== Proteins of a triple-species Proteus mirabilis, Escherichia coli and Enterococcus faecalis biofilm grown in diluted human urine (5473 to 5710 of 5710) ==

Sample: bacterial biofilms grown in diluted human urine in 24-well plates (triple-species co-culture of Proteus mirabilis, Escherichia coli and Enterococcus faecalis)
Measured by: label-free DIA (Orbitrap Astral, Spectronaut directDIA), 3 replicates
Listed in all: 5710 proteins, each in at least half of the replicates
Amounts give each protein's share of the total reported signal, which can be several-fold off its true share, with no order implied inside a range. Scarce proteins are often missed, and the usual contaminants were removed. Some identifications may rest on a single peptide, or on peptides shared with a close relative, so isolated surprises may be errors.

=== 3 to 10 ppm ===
WP_012367540.1

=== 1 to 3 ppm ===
acpH, Acyl carrier protein phosphodiesterase from Escherichia coli
arnE, Probable 4-amino-4-deoxy-L-arabinose-phosphoundecaprenol flippase subunit ArnE from Proteus mirabilis
caiB, L-carnitine CoA-transferase from Proteus mirabilis
chbG, Chitooligosaccharide deacetylase from Escherichia coli
dcuS, Sensor histidine kinase DcuS from Escherichia coli
idi, Isopentenyl-diphosphate Delta-isomerase from Escherichia coli
mdtC, Multidrug resistance protein MdtC from Proteus mirabilis
rsxD, Ion-translocating oxidoreductase complex subunit D from Escherichia coli
thiC, Phosphomethylpyrimidine synthase from Escherichia coli
thiQ, Thiamine import ATP-binding protein ThiQ from Escherichia coli
truC, tRNA pseudouridine synthase C from Escherichia coli
wecD, dTDP-fucosamine acetyltransferase from Escherichia coli
WP_000006873.1, allantoinase AllB
WP_000015571.1, propanediol utilization system shell hexameric protein GrpS
WP_000020241.1
WP_000028953.1, iron-sulfur cluster assembly protein IscA
WP_000048190.1, GDP-mannose 4,6-dehydratase
WP_000054625.1, glycerol-3-phosphate responsive antiterminator
WP_000059376.1
WP_000078752.1, 6-phospho-beta-glucosidase
WP_000083433.1, DUF1116 domain-containing protein
WP_000083664.1, tRNA(1)(Val) (adenine(37)-N(6))-methyltransferase TrmN
WP_000086884.1, GGDEF domain-containing protein
WP_000105415.1, putrescine ABC transporter permease PotH
WP_000115634.1, glycosyltransferase
WP_000137289.1, metalloregulator ArsR/SmtB family transcription factor
WP_000146357.1, C4-type zinc finger protein YbiI
WP_000184858.1, formate C-acetyltransferase
WP_000192752.1, 5-formyltetrahydrofolate cyclo-ligase
WP_000213368.1, multidrug efflux MFS transporter Bcr
WP_000224596.1
WP_000256414.1, TIM barrel protein
WP_000281320.1, DUF2002 family protein
WP_000282220.1, hypothetical protein
WP_000285610.1, Zn(2+)-responsive transcriptional regulator
WP_000414563.1, LysR substrate-binding domain-containing protein
WP_000422149.1, DedA family general envelope maintenance protein YqjA
WP_000424788.1, YbfA family protein
WP_000445658.1, L-valine exporter subunit YgaZ
WP_000455227.1, 4-hydroxybenzoate octaprenyltransferase
WP_000460504.1, cysteine desulfidase
WP_000469033.1, ABC transporter permease
WP_000474088.1, reactive chlorine resistance periplasmic protein RclB
WP_000489277.1, catecholate siderophore receptor CirA
WP_000494233.1, propanediol utilization response regulator transcription factor GrpQ
WP_000501612.1, microcin C ABC transporter permease YejB
WP_000513800.1, beta-aspartyl-peptidase
WP_000533536.1, phosphate starvation-inducible protein PhoH
WP_000549132.1, SPI-7-type island replicative DNA helicase
WP_000576092.1, YhcH/YjgK/YiaL family protein
WP_000576690.1, acid resistance transcriptional activator GadE
WP_000583286.1, putrescine export ABC transporter permease SapB
WP_000615818.1, flagella biosynthesis regulator Flk
WP_000622316.1, heme ABC transporter ATP-binding protein
WP_000645203.1, zinc-binding dehydrogenase
WP_000666045.1, arginine repressor
WP_000682723.1, hypothetical protein
WP_000687708.1, nucleoside/nucleotide kinase family protein
WP_000689386.1, TonB-dependent receptor PqqU
WP_000691930.1, DUF333 domain-containing lipoprotein YoaF
WP_000723717.1, NADH-dependent methylglyoxal reductase
WP_000741620.1, phosphate ABC transporter permease PstC
WP_000765604.1, bile acid:sodium symporter family protein
WP_000767411.1, kinase inhibitor
WP_000799413.1, spermidine/putrescine ABC transporter permease PotB
WP_000805707.1, acyl CoA:acetate/3-ketoacid CoA transferase
WP_000817508.1
WP_000824100.1
WP_000825647.1, membrane protein
WP_000829302.1, tRNA cytosine(34) acetyltransferase TmcA
WP_000832489.1, TonB-dependent receptor plug domain-containing protein
WP_000835177.1, nitrate reductase cytochrome c-type subunit
WP_000873806.1, efflux RND transporter periplasmic adaptor subunit
WP_000885787.1, enterobactin biosynthesis protein YbdZ
WP_000929436.1, DNA-binding transcriptional regulator CdaR
WP_000946214.1, TolC family protein
WP_000985740.1, Fic family protein
WP_000990275.1, N-acetylmuramoyl-L-alanine amidase AmiB
WP_001000377.1, anaerobic glycerol-3-phosphate dehydrogenase subunit GlpC
WP_001007778.1, metal-binding protein ZinT
WP_001027953.1, DUF218 domain-containing protein YdcF
WP_001046824.1, DNA endonuclease SmrA
WP_001047547.1, LysR family transcriptional regulator
WP_001048625.1, ADP-forming succinate--CoA ligase subunit beta
WP_001075212.1, hypothetical protein
WP_001087467.1, RNA polymerase sigma factor FliA
WP_001089230.1, elongation factor P hydroxylase
WP_001097307.1
WP_001106251.1, hypothetical protein
WP_001107659.1, carbamoyltransferase HypF
WP_001168459.1, anti-sigma-E factor RseA
WP_001182336.1, purine nucleoside transporter PunC
WP_001185152.1, phosphoenolpyruvate--protein phosphotransferase
WP_001187189.1
WP_001192400.1, transcription/translation regulatory transformer protein RfaH
WP_001194816.1, glycolate oxidase subunit GlcF
WP_001208051.1, hypothetical protein
WP_001212984.1, hydrogenase formation protein HypD
WP_001218845.1
WP_001221477.1, quorum sensing response regulator transcription factor QseB
WP_001224595.1, DUF4434 family protein
WP_001225269.1, YcfL family protein
WP_001228249.1, Ail/Lom family outer membrane beta-barrel protein
WP_001241667.1, leucyl/phenylalanyl-tRNA--protein transferase
WP_001253543.1, AsmA2 domain-containing protein YhdP
WP_001264957.1, TMAO reductase system periplasmic protein TorT
WP_001291435.1, HHA domain-containing protein
WP_001295262.1, IMPACT family protein
WP_001296285.1, nitrate/nitrite two-component system sensor histidine kinase NarQ
WP_001296386.1, oligogalacturonate-specific porin KdgM family protein
WP_001296582.1, adenine permease AdeP
WP_001296646.1, DUF485 domain-containing protein
WP_001298064.1, double-cubane-cluster-containing anaerobic reductase
WP_001298464.1, increased serum survival lipoprotein Iss
WP_001298545.1, galactoside O-acetyltransferase
WP_001298584.1, sugar kinase
WP_001298627.1, K(+)-transporting ATPase subunit C
WP_001300829.1, LexA regulated protein
WP_001304764.1, nicotinate phosphoribosyltransferase
WP_001304820.1, glycerate 3-kinase
WP_001304842.1, alkaline phosphatase
WP_001305006.1, YidB family protein
WP_001305041.1, primosomal protein N'
WP_001305104.1, ABC transporter substrate-binding protein
WP_001306186.1, tail fiber domain-containing protein
WP_001308374.1, DNA polymerase III subunit epsilon
WP_001314410.1, threonine/serine exporter ThrE family protein
WP_001327411.1, A/G-specific adenine glycosylase
WP_001327519.1, DNA-binding transcriptional regulator DsdC
WP_001338897.1, inner membrane protein YpjD
WP_001339419.1, type II toxin-antitoxin system toxin RatA
WP_001339473.1
WP_001351266.1, phage tail protein
WP_001367564.1, hypothetical protein
WP_001443088.1, alpha-ketoglutarate permease
WP_002355718.1, sugar kinase
WP_002355782.1, FUSC family protein
WP_002364834.1, type II CRISPR-associated endonuclease Cas1
WP_002365018.1, NADPH-dependent glutamate synthase
WP_002413804.1
WP_002414071.1
WP_004242759.1, murein DD-endopeptidase MepM
WP_004243034.1, MetQ/NlpA family lipoprotein
WP_004243198.1, threonine/serine exporter ThrE family protein
WP_004243238.1, ABC transporter permease
WP_004243546.1, flagellar biosynthesis protein FlhA
WP_004243565.1, flagellar motor protein MotB
WP_004243605.1, hypothetical protein
WP_004243750.1, sulfite exporter TauE/SafE family protein
WP_004244143.1, DNA-binding protein
WP_004244192.1, OmpG porin family protein
WP_004244200.1, glycoside hydrolase family 88 protein
WP_004244256.1, mechanosensitive ion channel family protein
WP_004244338.1, BglG family transcription antiterminator LicT
WP_004244621.1, type VI secretion system baseplate subunit TssG
WP_004244841.1, hypothetical protein
WP_004245114.1, hypothetical protein
WP_004245235.1, energy transducer TonB
WP_004246423.1, multidrug efflux MFS transporter EmrD
WP_004246518.1, metallophosphoesterase
WP_004246828.1, helix-turn-helix domain-containing protein
WP_004246836.1, YceK/YidQ family lipoprotein
WP_004247050.1, bifunctional murein DD-endopeptidase/murein LD-carboxypeptidase
WP_004247505.1, phage tail protein
WP_004247579.1, ATP-dependent DNA helicase DinG
WP_004247967.1, C4-dicarboxylic acid transporter DauA
WP_004248123.1
WP_004249202.1, EscV/YscV/HrcV family type III secretion system export apparatus protein
WP_004250719.1, phage baseplate protein
WP_004251149.1, MFS transporter
WP_004252657.1, ABC transporter ATP-binding protein/permease
WP_012367459.1
WP_012367539.1
WP_012367663.1
WP_012367725.1
WP_012367732.1
WP_012367756.1
WP_012367815.1, lipase family protein
WP_012367827.1, class IV adenylate cyclase
WP_012367843.1
WP_012367922.1
WP_012367932.1, LysE family transporter
WP_012368081.1, DMSO/selenate family reductase complex A subunit
WP_012368125.1
WP_012368436.1, trimeric autotransporter adhesin TaaP
WP_012368470.1
WP_012368471.1
WP_012368491.1
WP_012368517.1
WP_012368548.1
WP_012368565.1, PTS N,N'-diacetylchitobiose transporter subunit IIA
WP_012368622.1
WP_012368754.1, hypothetical protein
WP_012368769.1, plasmid-like protein
WP_012368784.1, sulfite exporter TauE/SafE family protein
WP_012368832.1, barstar family protein
WP_012368851.1
WP_014524935.1
WP_014525034.1
WP_014525058.1
WP_014525060.1
WP_020946442.1
WP_024182238.1
WP_024182262.1
WP_223304308.1, TonB family protein
WP_255123145.1, transcriptional regulator MelR
ydfH, Uncharacterized HTH-type transcriptional regulator YdfH from Escherichia coli

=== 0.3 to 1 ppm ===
caiC, Crotonobetaine/carnitine--CoA ligase from Proteus mirabilis
gsiC, Glutathione transport system permease protein GsiC from Escherichia coli
smg, Protein Smg from Escherichia coli
WP_000007436.1, NadS family protein
WP_000019322.1, hypothetical protein
WP_000043712.1, diguanylate cyclase
WP_000047069.1, monofunctional biosynthetic peptidoglycan transglycosylase
WP_000086197.1, inverse autotransporter invasin YchO
WP_000104783.1
WP_000131721.1, peptidoglycan glycosyltransferase MrdB
WP_000173679.1, nickel import ATP-binding protein NikE
WP_000218360.1, PTS ascorbate transporter subunit IIB
WP_000228684.1, VSPR family DNA mismatch endonuclease
WP_000266543.1, hypothetical protein
WP_000347850.1, acyl-CoA dehydrogenase
WP_000399162.1, glutathione-regulated potassium-efflux system protein KefB
WP_000616773.1, NAAT family transporter YchE
WP_000991427.1
WP_001040187.1, translation initiation factor IF-1
WP_001157949.1, tRNA 2-selenouridine(34) synthase MnmH
WP_001257847.1, transcriptional regulator ArgR
WP_001546148.1, IS66-like element ISEc49 family transposase
WP_004245861.1, BMC domain-containing protein
WP_004248983.1, DedA family protein
WP_004250160.1
WP_004250912.1, DUF333 domain-containing protein
WP_012367523.1, MFS transporter
WP_012367942.1
WP_017628548.1, methyl-accepting chemotaxis protein

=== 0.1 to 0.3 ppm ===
prfH, Peptide chain release factor homolog [P0DX90]